## Plekhf1 – Pleckstrin homology domain-containing family F member 1, Mus musculus

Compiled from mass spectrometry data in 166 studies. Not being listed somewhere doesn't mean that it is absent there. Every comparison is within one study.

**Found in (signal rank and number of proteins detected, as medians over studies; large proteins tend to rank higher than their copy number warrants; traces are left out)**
  MPC3 cells	#420 of 2500 (1 study)
  cytotoxic T cells	#830 of 6800 (3 studies, 580 to 4200)
  spinal cord macrophages	#1500 of 8400 (1 study)
  BV-2 cells	#1400 of 6000 (3 studies, 180 to 3500)
  3T3-L1 adipocytes	#1300 of 3000 (1 study)
  glomerular endothelial cells	#1500 of 4000 (1 study)
  γδT17 cells	#1900 of 6100 (1 study)
  podocytes	#1900 of 5500 (2 studies, 1600 to 2100)
  adipose tissue	#2200 of 6500 (1 study)
  tenocytes	#2200 of 6200 (1 study)
  paw skin	#2300 of 6900 (2 studies, 1300 to 3300)
  gastrocnemius muscle	#1900 of 4000 (2 studies, 510 to 3200)
  lung	#2800 of 8400 (3 studies, 2200 to 3600)
  Hepa 1-6 cells	#2400 of 6100 (2 studies, 1700 to 3200)
  bone marrow	#2700 of 7600 (2 studies, 2600 to 2900)
  stomach	#2700 of 7100 (1 study)
  blastocyst	#2300 of 5100 (2 studies, 1800 to 2800)
  embryonic fibroblasts	#2600 of 6400 (20 studies, middle half 2400 to 3500)
  sciatic nerve	#2600 of 6700 (4 studies, 2100 to 4600)
  fibroblasts	#2900 of 7900 (1 study)
  embryonic stem cells	#2400 of 5300 (12 studies, middle half 1600 to 2800)
  glomerulus	#2800 of 7200 (2 studies, 2300 to 3400)
  microglia	#2700 of 6300 (3 studies, 1700 to 2700)
  immortalized bone marrow-derived macrophages	#2900 of 6300 (1 study)
  gonadal adipose tissue	#2900 of 6400 (1 study)
  glomeruli	#3600 of 9700 (1 study)
  thymus	#3300 of 8000 (1 study)
  small intestine	#2600 of 5200 (1 study)
  striatum	#3300 of 7800 (1 study)
  subcutaneous white adipose tissue	#2900 of 6100 (3 studies, 2900 to 3800)
  skeletal muscle	#2900 of 6100 (2 studies, 1800 to 4000)
  C2C12 cells	#2900 of 6100 (2 studies, 2400 to 3400)
  kidney	#3100 of 6700 (11 studies, middle half 2700 to 4500)
  cultured microglia	#3100 of 7000 (1 study)
  kidney medullary cells	#2500 of 4200 (1 study)
  bone marrow-derived macrophages	#2900 of 5700 (2 studies, 2400 to 3300)
  liver endothelial cells	#2500 of 4100 (1 study)
  pericytes	#2800 of 5000 (1 study)
  neural progenitor cells	#3100 of 6300 (1 study)
  pluripotent stem cells	#3300 of 7000 (1 study)
  skin fibroblasts	#2900 of 5400 (1 study)
  kidney tubules	#3100 of 6100 (2 studies, 2600 to 3700)
  subcutaneous adipose tissue	#3800 of 8700 (1 study)
  muscle stem cells	#3100 of 5800 (2 studies, 2900 to 3300)
  spinal cord stem cell cultures	#3600 of 7700 (1 study)
  left atrium	#3000 of 5300 (2 studies, 2600 to 3300)
  jejunum	#3600 of 7600 (2 studies)
  heart left ventricle	#2900 of 5000 (1 study)
  left ventricle	#2900 of 4800 (2 studies, 2800 to 2900)
  large intestine	#3600 of 7300 (1 study)
  soleus muscle	#2900 of 4800 (5 studies, 1400 to 3300)
  NIH-3T3 cells	#3500 of 6800 (1 study)
  MEF cells	#3000 of 5100 (1 study)
  splenic red pulp macrophages	#3400 of 6400 (1 study)
  lung adenocarcinoma cells	#3200 of 5500 (1 study)
  astrocytes	#3600 of 6800 (2 studies, 3500 to 3600)
  colon epithelial cells	#3000 of 4700 (1 study)
  Pfa1 cells	#2800 of 4100 (1 study)
  right ventricle	#3000 of 4900 (2 studies, 2900 to 3200)
  intestinal organoids	#3000 of 4600 (1 study)
  gastruloids	#3300 of 5500 (1 study)
  visceral adipose tissue	#4100 of 8700 (1 study)
  small cell lung cancer cells	#3400 of 5700 (1 study)
  nucleus pulposus	#2900 of 4300 (1 study)
  liver	#3500 of 6000 (21 studies, middle half 3100 to 4300)
  BMA3.1A7 cells	#3300 of 5500 (1 study)
  brown adipose tissue	#3800 of 7000 (2 studies, 3400 to 4200)
  heart	#3200 of 4900 (5 studies, 2200 to 4000)
  peritoneal macrophages	#3800 of 6800 (1 study)
  spleen	#4100 of 7500 (3 studies, 3900 to 4700)
  epididymal white adipose tissue	#3900 of 6700 (2 studies, 3300 to 4400)
  CD4+ T cells	#4100 of 7500 (2 studies, 4000 to 4300)
  thoracic aorta	#4300 of 7900 (1 study)
  calvarial osteoblasts	#3400 of 4800 (1 study)
  pancreatic cancer organoids	#3500 of 5100 (1 study)
  pancreatic cancer cells	#4200 of 7100 (1 study)
  pancreas	#4400 of 7400 (2 studies)
  spermatogonia	#4400 of 7300 (1 study)
  testis	#4800 of 8400 (3 studies, 3000 to 5900)
  cerebellum	#4400 of 6900 (3 studies, 2800 to 4400)
  E0771 cells	#4100 of 6000 (1 study)
  liver sinusoidal endothelial cells	#4300 of 6500 (1 study)
  IMG microglial cells	#4900 of 8300 (1 study)
  CD8 T cells	#4500 of 7000 (4 studies, 3400 to 5100)
  colon	#5200 of 8700 (2 studies, 4700 to 5600)
  round spermatids	#4700 of 7000 (1 study)
  spermatocytes	#4800 of 7000 (1 study)
  lung fibroblasts	#4900 of 7100 (1 study)
  dorsal root ganglion	#5500 of 8800 (2 studies, 5300 to 5700)
  hepatoma cells	#5700 of 8600 (1 study)

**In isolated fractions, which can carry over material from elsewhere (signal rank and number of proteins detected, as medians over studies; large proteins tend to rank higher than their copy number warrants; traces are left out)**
  embryonic stem cells, chromatin	#1300 of 7900 (1 study)
  stem cells, chromatin	#1100 of 4300 (1 study)

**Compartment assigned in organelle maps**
  cytoplasm	liver

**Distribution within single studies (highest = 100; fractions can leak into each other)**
  blastocyst 100, 8-cell embryo 13, morula 12
  skeletal muscle 100, stomach 70, kidney 68, bone marrow 67, down to brain 38
  paw skin 100, sciatic nerve 47, dorsal root ganglion 12, dorsal spinal cord 11
  fractions of neural stem cells: cytosol 100, whole 43, nucleus 26

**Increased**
  8-cell embryo vs 4-cell embryo, in mouse oocytes and preimplantation embryos: quantified only in 8-cell (n=3)
  anti-CD40 + IL-4 (40 h) vs naive, in B cells purified from lymph nodes of adult C57BL/6 mice: quantified only in CD40 + IL-4 (n=3)
  anti-IgM + anti-CD40 + IL-4 (40 h) vs naive, in B cells purified from lymph nodes of adult C57BL/6 mice: quantified only in IgM + CD40 + IL-4 (n=3)
  anti-IgM + IL-4 (40 h) vs naive, in B cells purified from lymph nodes of adult C57BL/6 mice: quantified only in IgM + IL-4 (n=3)
  blastocyst vs full-grown oocyte, in blastocysts from C57BL/6J female x PWK/PhJ male mice, cultured in vitro from 8-cell embryos vs full-grown oocytes of C57BL/6J female mice: quantified only in Blastocyst (n=2)
  6 h of epiblast-like cell induction vs untreated, in mouse embryonic stem cells (E14TG2a) differentiated towards epiblast-like cells: 1.5-fold (n=4)
  Ctu1 knockout vs control, both DMSO, in mouse EPP2 pancreatic cancer cells with doxycycline-induced Cas9: 1.5-fold (n=5)
  4 weeks vs 1 week of age, in kidney of C57BL/6J mice: 1.5-fold (n=10)
  hepatocyte-specific Atg7 knockout vs control, in cytoplasmic fraction of livers from 3-month-old C57BL/6 mice: 1.9-fold
  hepatocyte Atg7 knockout with p62 S351A vs control, in cytoplasmic fraction of livers from 3-month-old C57BL/6 mice: 2.4-fold
  32 °C vs 37 °C, both in 350 mOsm/l medium, in quiescent primary lung fibroblasts from mice, grown to confluence in culture: 1.4-fold (n=2)
  HDAC1 knockout vs wild type, under classical Th2 polarisation, in in vitro polarised CD4+ T cells from spleen and lymph nodes of mice: 1.4-fold (n=4)

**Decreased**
  GATA-2 -77 enhancer mutant vs wild type, in FACS-sorted blood progenitor cells from mice: 1.6-fold (n=3)
  CD3/CD28 activation for 24 h vs non-stimulated, empty vector, in primary CD4+ T cells from mice transduced with an empty vector: 1.6-fold (n=4)
  CD3/CD28 activation for 48 h vs non-stimulated, empty vector, in primary CD4+ T cells from mice transduced with an empty vector: 2.5-fold (n=4)
  day 3 vs day 0 of reprogramming, wild-type, in mouse embryonic fibroblasts and early iPSC colonies during reprogramming with Yamanaka factors: 2.4-fold (n=3)
  Clpp knockout vs control, both with non-targeting siRNA, in immortalized mouse embryonic fibroblasts: quantified only in control (n=3)
  Lonp1 siRNA knockdown (48 h) vs non-targeting siRNA, in immortalized mouse embryonic fibroblasts: quantified only in control (n=3)
  Clpp knockout plus Lonp1 knockdown vs control, in immortalized mouse embryonic fibroblasts: quantified only in control (n=3)
  48 h of epiblast-like cell induction vs untreated, in mouse embryonic stem cells (E14TG2a) differentiated towards epiblast-like cells: 2-fold (n=4)
  72 h of epiblast-like cell induction vs untreated, in mouse embryonic stem cells (E14TG2a) differentiated towards epiblast-like cells: 4.3-fold (n=4)
  epiblast-like stem cells (72 h) vs 2iL ground state, in mouse E14Tg2a embryonic stem cells: 1.6-fold (n=3)
  COX10 knockout vs wild type, in gastrocnemius muscle of adult male mice: 1.6-fold (n=3)
  72 h vs 0 h, in mouse embryonic stem cell-derived gastruloids: 1.8-fold (n=3)
  96 h vs 0 h, in mouse embryonic stem cell-derived gastruloids: 2.5-fold (n=3)
  120 h vs 0 h, in mouse embryonic stem cell-derived gastruloids: 2.6-fold (n=3)
  Foxn1 overexpression vs GFP control, both in hypoxia, in cultured mouse keratinocytes co-cultured with dermal fibroblasts: 1.7-fold
  Slc6a6 (TauT) knockout vs wild type, in Lin-negative leukemia stem cells sorted from spleens of leukemic mice: 1.6-fold (n=5)
  C26 tumour-bearing cachexia vs PBS control, both vehicle-treated, in liver of adult male CD2F1 mice: 2-fold (n=4)
  IRE1 knockout vs wild type, in murine T cells: 1.6-fold (n=3)
  pathogenic Th2 (TSLP + anti-GITR) vs classical Th2 polarisation, in HDAC1 knockout cells, in in vitro polarised CD4+ T cells from spleen and lymph nodes of mice: 1.5-fold (n=4)

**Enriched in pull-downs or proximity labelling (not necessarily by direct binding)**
  FLAG-C18ORF25 pull-down vs FLAG-GFP alone, basal state, in anti-FLAG pull-downs from mouse C2C12 myotubes expressing FLAG-C18ORF25 vs anti-FLAG pull-downs from mouse C2C12 myotubes expressing FLAG-GFP: 2.7-fold (n=4)

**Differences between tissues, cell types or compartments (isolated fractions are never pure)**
  nucleus vs whole cell input, in mouse neural stem cells: 1.7-fold lower (n=4)
  nucleus vs cytosol, in mouse neural stem cells: 3.8-fold lower (n=4)